# Canis lupus MFAP5, Microfibril associated protein 5

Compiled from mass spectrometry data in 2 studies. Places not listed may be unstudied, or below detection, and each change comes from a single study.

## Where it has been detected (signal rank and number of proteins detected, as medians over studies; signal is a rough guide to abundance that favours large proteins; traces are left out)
  cerebrospinal fluid  no. 120 of 1000 (1 study)
  mammary tumor  no. 1000 of 2000 (1 study)

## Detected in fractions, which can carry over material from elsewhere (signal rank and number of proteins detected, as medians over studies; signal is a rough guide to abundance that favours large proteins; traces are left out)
  cerebrospinal fluid, depleted of abundant proteins  no. 120 of 1100 (1 study)
  cerebrospinal fluid, SEC fraction 5  no. 140 of 1200 (1 study)
  cerebrospinal fluid, SEC fraction 4  no. 180 of 1100 (1 study)
  cerebrospinal fluid, extracellular vesicles  no. 310 of 1300 (1 study)

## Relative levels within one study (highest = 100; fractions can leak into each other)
  fractions of cerebrospinal fluid: depleted of abundant proteins 100, whole 71, SEC fraction 5 60, SEC fraction 4 44, down to extracellular vesicles 24

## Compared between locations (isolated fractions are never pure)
  SEC fraction 3 (EV-enriched) vs intact CSF, in pooled cerebrospinal fluid from dogs: 2.9× lower (n=3)
  SEC fraction 3 vs SEC fraction 4, in pooled cerebrospinal fluid from dogs: 2.9× lower (n=3)
  SEC fraction 3 vs SEC fraction 5, in pooled cerebrospinal fluid from dogs: 3.1× lower (n=3)